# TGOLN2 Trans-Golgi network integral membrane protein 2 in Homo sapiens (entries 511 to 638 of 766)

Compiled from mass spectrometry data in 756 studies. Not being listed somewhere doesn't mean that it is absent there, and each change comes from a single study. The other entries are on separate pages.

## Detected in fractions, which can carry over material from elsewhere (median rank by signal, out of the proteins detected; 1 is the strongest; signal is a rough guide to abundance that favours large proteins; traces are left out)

- engineered vascular tissue, soluble extract | rank 2000 of 8100 (1 study)
- fibroblasts, nucleus | rank 2000 of 6600 (1 study)

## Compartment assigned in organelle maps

- Golgi apparatus, including endosome and lysosome | HCC827 cells, MCF7 cells, NCI-H322 cells, U251 cells
- Golgi apparatus | MRC-5 cells

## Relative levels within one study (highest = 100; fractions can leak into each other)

- pleura cancer cell lines 100, central nervous system cancer cell lines 96, kidney cancer cell lines 80, pancreas cancer cell lines 80, down to upper aerodigestive tract cancer cell lines 38
- SK-BR-3 cells 100, MCF7 cells 90, HCC1569 cells 73, BT-549 cells 66, down to HCC1954 cells 42
- BT-20 cells 100, MDA-MB-157 cells 97, MCF7 cells 86, CAL-51 cells 84, down to HCC1143 cells 45
- foreskin fibroblasts 100, induced pluripotent stem cells 54, embryoid bodies 48
- HT-29 cells 100, RKO cells 37, induced pluripotent stem cells 28
- foreskin fibroblasts 100, embryonic stem cells 70, embryoid bodies 49
- SUP-B15 cells cell surface 100, SEM cells cell surface 39, BV-173 cells cell surface 34, TOM-1 cells cell surface 21, down to REH cells cell surface 2
- Mono-Mac-6 cells 100, OCI-AML3 cells 88, HL-60 cells 67, OCI-AML2 cells 67, down to HEL92.1.7 cells 4
- RPMI-7951 cells 100, G-361 cells 93, SK-MEL-3 cells 87, SH-4 cells 85, down to A375 cells 47
- SUP-B15 cells 100, SEM cells 74, MOLT-16 cells 71, MN-60 cells 67, down to DND-41 cells 30
- COR-L24 cells 100, TT cells 58, SU.86.86 cells 11, KYSE-270 cells 6
- Caco-2 cells membranes 100, SK-BR-3 cells membranes 41, PNT2 cells membranes 18
- SK-N-AS cells 100, CAL-33 cells 83, HEK293T cells 31, Jurkat cells 30
- RPE1 cells 100, U2OS cells 60, HCT116 cells 33, HEK293T cells 27
- HepG2 cells 100, PLC/PRF/5 cells 85, Hep3B cells 74, PH5CH hepatocytes 68, down to HLE cells 25
- BLM cells 100, NCI-H2030 cells 69, NCI-H1975 cells 63, MCF7 cells 61, down to A431 cells 8
- colorectal cancer cell lines culture medium 100, cancer-associated fibroblasts culture medium 62, lung cancer cell lines culture medium 45, pancreatic cancer cell lines culture medium 22
- Panc 10.05 cells 100, PANC-1 cells 97, AsPC-1 cells 63, MIA PaCa-2 cells 52, down to SW1990 cells 47
- HepG2 cells 100, PLC/PRF/5 cells 85, Hep3B cells 74, PH5CH cells 68, down to HLE cells 25
- NCI-H23 cells culture medium 100, NCI-H1975 cells culture medium 55, NCI-H1437 cells culture medium 29
- KURAMOCHI cells 100, CaOV3 cells 74, NIH:OVCAR-3 cells 68, JHOC-5 cells 60, down to A2780 cells 20
- MOLM-16 cells 100, NOMO-1 cells 87, K562 cells 28
- fractions of HEK293T cells: REEP5-positive ER membrane vesicles 100, microsomes 17, whole 4
- fractions of MDA-MB-231 cells: motile vesicles 100, blebbisomes 84, small extracellular vesicles 47, large extracellular vesicles 45

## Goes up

- human 22Rv1 prostate cancer cells | long-term zinc treatment vs untreated | 3.1x (n=3)
- human A375 melanoma cells | gemcitabine plus JNK-IN-8 vs gemcitabine alone | 2x (n=3)
- human A549 cells | NS1 G184R vs NS1 G184 virus (dsRNA-binding mutant, F103/M106 background) | 2x (n=6)
- ascending colon biopsies from pediatric patients | Crohn's disease affected area vs control | 2.7x (n=32)
- human CHLA-25 Ewing sarcoma cells with doxycycline-inducible EWSR1-ERG shRNA | doxycycline-induced EWSR1-ERG knockdown vs untreated | 1.6x (n=3)
- differentiated epithelial cells of human colon organoids grown in vitro vs stem cells of human colon organoids grown in vitro | differentiated cells vs stem cells | 1.8x (n=3)
- cultured human cells | STM METTL3 inhibitor vs DMSO | 1.7x (n=4)
- human EW-1 Ewing sarcoma cells with doxycycline-inducible EWSR1-FLI1 shRNA | doxycycline-induced EWSR1-FLI1 knockdown vs untreated | 1.7x (n=3)
- patient-derived GNS166 glioma stem cells cultured as adherent neural stem cell cultures | 5 µM FRB44 vs untreated | 3x (n=4)
- patient-derived GNS166 glioma stem cells cultured as adherent neural stem cell cultures | 5 µM FRB56 vs untreated | 2.7x (n=4)
- human Hap1 cells | chloroquine vs untreated, both DDI2 knockout | 1.6x (n=2)
- human HEK293 cells | alternative oxidase expression vs none, in COX6B1 knockout cells | 2.8x (n=3, technical repeats)
- human HEK293 cells | AOX expression in COX6B1 knockout vs COX6B1 knockout | 1.6x (n=3)
- human HEK293T cells | chronic heat stress 39 °C for 4 days vs 37 °C, Hsp90α knockout | 1.7x (n=3)
- human HEK293T cells | chronic heat stress 39 °C for 4 days vs 37 °C, Hsp90β knockout | 1.7x (n=3)
- human HEK293T cells | NDUFAF4 knockout vs wild type | 1.7x (n=3)
- human HEK293T cells | NDUFB10 knockout vs wild type | 1.6x (n=3)
- human induced pluripotent stem cells undergoing hepatogenic differentiation | day 12 of HC3X differentiation vs day 0 undifferentiated | 2.8x (n=4)
- human HepG2 cells | simvastatin (25 µM, 48 h) vs vehicle control | 2.3x (n=3, technical repeats)
- human HFFF-TERT fibroblasts, cell-surface glycoprotein enrichment | vaccinia virus infection (18 h) vs mock | 6.5x (n=2)
- human HL-60 acute myeloid leukemia cells | venetoclax-azacitidine resistant subline vs parental | 1.7x (n=4)
- human Huh7 hepatoma cells | 10 mM FAC with copper vs untreated | 1.7x (n=4)
- induced hepatocytes differentiated from human iPSCs in culture vs human induced pluripotent stem cells | induced hepatocytes vs iPSCs, both control | 2.3x (n=5)
- human H9 embryonic stem cell-derived induced neurons at day 20 of differentiation | ATG12 knockout vs wild type | 1.5x (n=4)
- small extracellular vesicles from the supernatant of human iPSC-derived astrocytes | JC polyomavirus infection (day 14) vs mock infection | 3.3x (n=4)
- small extracellular vesicles from the supernatant of human iPSC-derived astrocytes | JC polyomavirus infection (day 21) vs mock infection | 7.2x (n=4)
- human induced pluripotent stem cells differentiated into keratinocytes in culture | day 17 of differentiation vs day 0 | 1.8x (n=5)
- human Ff-I01 iPSCs differentiated into hepatocyte-like cells in 2D culture | day 4 of differentiation vs day 0 iPSCs | 2.1x (n=2)
- human Ff-I01 iPSCs differentiated into hepatocyte-like cells in 2D culture | day 7 of differentiation vs day 0 iPSCs | 2.9x (n=3)
- human Ff-I01 iPSCs differentiated into hepatocyte-like cells in 2D culture | day 9 of differentiation vs day 0 iPSCs | 2.6x (n=3)
- human Ff-I01 iPSCs differentiated into hepatocyte-like cells in 2D culture | day 11 of differentiation vs day 0 iPSCs | 4.2x (n=3); this study has 3 more such comparisons
- human jejunal enteroids derived from adult stem cells | apical-out suspension culture vs Matrigel culture, both in differentiation medium for 6 days | 2.4x (n=4)
- lysosomes isolated by Lyso-IP from human K562 CRISPRi cells (total lysosomal extract) | ATP6V1E1 knockdown vs non-targeting control | 3.1x (n=3)
- left ventricular myocardial tissue of human adults | aortic valve stenosis vs mitral valve regurgitation | 2.9x (n=17)
- liver tissue of hepatocellular carcinoma patients | hepatocellular carcinoma tumor vs matched adjacent non-tumor tissue | 1.6x (n=8)
- RIPA-soluble protein fraction of human liver tissue | severe alcohol-related hepatitis vs healthy liver | 1.6x (n=11)
- human LNCaP cells | compound T (48 h) vs DMSO | 3.8x (n=3)
- human LUHMES cells differentiated towards neurons in culture | day 15 of differentiation vs day 0, wild type | 2.8x (n=3)
- surgically resected lung tissue from lung adenocarcinoma patients | lung adenocarcinoma vs matched adjacent normal lung | 2.6x (n=22)
- human MCF10A cells | TGF-β1 (10 days) vs untreated | 1.8x (n=2)
- human MDA-MB-231 breast cancer cells | palbociclib (7 days) vs DMSO, in serum-containing medium | 1.4x (n=2)
- human MDA-MB-231 breast cancer cells | palbociclib (7 days) vs DMSO, serum-free medium for the last 24 h | 1.3x (n=3)
- human MDA-MB-231 breast cancer cells | actinomycin D (18 h) vs untreated | 1.5x (n=5)
- human MDA-MB-231 triple-negative breast cancer cells | radioresistant vs parental (radiosensitive) | 1.5x (n=3)
- extracellular vesicles secreted by human MOLM-14 acute myeloid leukemia cells | 100 nM crenolanib vs DMSO control | 1.5x (n=3)
- extracellular vesicles secreted by human MOLM-14 acute myeloid leukemia cells | 10 nM crenolanib plus 50 nM HPI-1 vs DMSO control | 1.3x (n=3)
- monocyte-derived myeloid cells from healthy human blood donors | CAF-induced MDSC vs immature dendritic cells | 1.6x (n=3)
- human OCI-Ly18 diffuse large B cell lymphoma cells | EZH2 inhibitor vs DMSO | 1.6x (n=4)
- human OCI-Ly18 diffuse large B cell lymphoma cells | DOT1L inhibitor plus EZH2 inhibitor vs DMSO | 1.6x (n=4)
- human OCI-Ly8 diffuse large B cell lymphoma cells | EZH2 inhibitor vs DMSO | 1.6x (n=4)
- human OCI-Ly8 diffuse large B cell lymphoma cells | DOT1L inhibitor plus EZH2 inhibitor vs DMSO | 1.7x (n=4)
- formalin-fixed paraffin-embedded pancreas tissue from people | acinar cell carcinoma vs normal | 2.3x (n=9)
- human PaTu-8988T pancreatic cancer cells | 500 nM brequinar (24 h) vs DMSO | 1.3x (n=3)
- human SH-SY5Y neuroblastoma cells | differentiation for 10 days vs undifferentiated, wild type | 1.7x (n=3)
- human SKOV3-IP1 ovarian cancer cells | 500 nM decitabine vs untreated | 2.5x (n=3)
- human SU-DHL-6 diffuse large B cell lymphoma cells | EZH2 inhibitor vs DMSO | 1.5x (n=4)
- PMA-differentiated human THP-1 macrophages vs human THP-1 cells | PMA-differentiated M0 macrophages vs undifferentiated THP-1 monocytes | 2x (n=3)
- human naive pluripotent stem cells differentiated in 2D culture toward trophectoderm | 2% DMSO vs N2B27 medium without DMSO | 1.6x
- human U937 promonocytic cells | DON vs untreated | 1.3x (n=3)
- human UM-Chor1 chordoma cells expressing Cas9 | TBXT-inhibiting DARPin D4 vs control DARPin E3_5, both with non-targeting sgRNA | 1.7x (n=3)
- human UM-Chor1 chordoma cells expressing Cas9 | TBXT-inhibiting DARPin D4 vs control DARPin E3_5, both with IGFBP3 knockout | 1.7x (n=3)
- urine of adult people | CKD stage 3 vs healthy controls | 12x (n=6)
- urine of adult people | CKD stage 5 vs healthy controls | 15x (n=6)
- uterine fibroid tissue from women undergoing surgery vs uterine myometrium tissue from women undergoing surgery for uterine fibroids | fibroid vs myometrium | 1.4x (n=39)

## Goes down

- human 22Rv1 prostate cancer cells vs human RWPE-1 benign prostate epithelial cells | 22Rv1 prostate cancer cells vs benign RWPE-1 cells, both in MEM | 5.3x (n=3)
- human A375 melanoma cells | 6-thioguanine vs untreated, in parental cells | 2.1x (n=3, technical repeats)
- human A549 cells | PR8 wild-type influenza A virus infection vs mock | 1.7x (n=6)
- human A549 cells | PR8 virus with NS1 F103/M106 infection vs mock | 1.7x (n=6)
- human A549 lung epithelial cells | A. baumannii outer membrane vesicles (100 μg/ml, 3 h) vs PBS | 1.5x (n=5)
- human A549 lung carcinoma cells | PRDX6 knockdown vs control siRNA | 2.7x (n=3)
- human A549 lung carcinoma cells | PRDX6 knockdown vs control siRNA, both with 4 Gy ionizing radiation | 2.3x (n=3)
- human A549-ACE2 cells | SARS-CoV-2 infection (24 h) vs uninfected | 1.5x (n=2)
- human A673 Ewing sarcoma cells | 3D culture vs 2D adherent culture, control shGFP cells | 1.3x (n=3)
- high-abundance-protein-depleted serum from adult humans | COVID-19 patients vs healthy controls | 1.5x (n=7)
- human BxPC-3 pancreatic ductal adenocarcinoma cells | RS-35d (20 µM, 24 h) vs DMSO vehicle | quantified only in Control (n=3)
- human Calu-3 cells | SARS-CoV-2 infection (24 h) vs mock | 2.1x (n=3)
- human Calu-3 lung adenocarcinoma cells | ancestral SARS-CoV-2 (3 days) vs UV-inactivated ancestral virus | 1.5x (n=3)
- human Calu-3 lung adenocarcinoma cells | ancestral SARS-CoV-2 (3 days) vs not infected | 1.6x (n=3)
- human Calu-3 lung adenocarcinoma cells | alpha variant SARS-CoV-2 (3 days) vs not infected | 1.6x (n=3)
- human Calu-3 lung adenocarcinoma cells | ancestral SARS-CoV-2 (7 days) vs not infected | 1.3x (n=3)
- human Calu-3 lung adenocarcinoma cells | alpha variant SARS-CoV-2 (7 days) vs not infected | 1.5x (n=3)
- cerebrospinal fluid from human patients | subarachnoid hemorrhage vs control | 2.1x (n=4)
- cultured human cancer cells carrying mutant p53 R273H | p62 knockdown vs control shRNA | 2x (n=2)
- cultured human cancer cells carrying mutant p53 R273H | p53 and p62 double knockdown vs control shRNA | 2x (n=2)
- secreted proteins in conditioned medium of cultured human cells | STM METTL3 inhibitor vs DMSO | 1.6x (n=4)
- embryoid bodies differentiated from human H9 embryonic stem cells vs human H9 embryonic stem cells | embryoid body differentiation vs undifferentiated stem cells | 1.4x (n=3)
- FACS-sorted erythroid cells from in vitro differentiation of human CD34+ hematopoietic stem and progenitor cells | polychromatophilic stage vs late basophilic stage | 2.1x (n=4)
- esophageal biopsies from humans | Barrett's esophagus vs normal esophagus | 1.9x (n=5)
- human gingival fibroblasts cultured in vitro | HSV-1 infection 36 h vs 0 h | 1.6x (n=3)
- human gingival fibroblasts cultured in vitro | HSV-1 infection 48 h vs 0 h | 1.7x (n=3)
- human gingival fibroblasts cultured in vitro | HSV-1 infection 72 h vs 0 h | 1.5x (n=3)
- human HCT116 colorectal cancer cells | BRG1 knockout after 8 months vs early time point | 1.5x (n=2)
- human HEK293 cells | BI03058451 (1 µM, 24 h) vs DMSO | 1.7x (n=3)
- human HEK293 cells | cycloheximide (100 µg/ml, 24 h) vs DMSO | 1.5x (n=3)
- human HEK293 cells | CC-885 (1 µM, 24 h) vs DMSO | 1.7x (n=3)
- human HEK293 wild-type cells | hypoxia (1% O2, 1 week) vs normoxia (21% O2) | 1.6x (n=3)
- human HFFF-TERT fibroblasts | vaccinia virus 18 h vs 18 h mock | 1.4x (n=3)
- human HFFF-TERT telomerase-immortalised foreskin fibroblasts | MVA infection (4 h) vs mock-infected | 1.5x (n=2)
- human HFFF-TERT telomerase-immortalised foreskin fibroblasts | MVA infection (8 h) vs mock-infected | 2x (n=2)
- human HFFF-TERT telomerase-immortalised foreskin fibroblasts | MVA infection (12 h) vs mock-infected | 2.2x (n=2)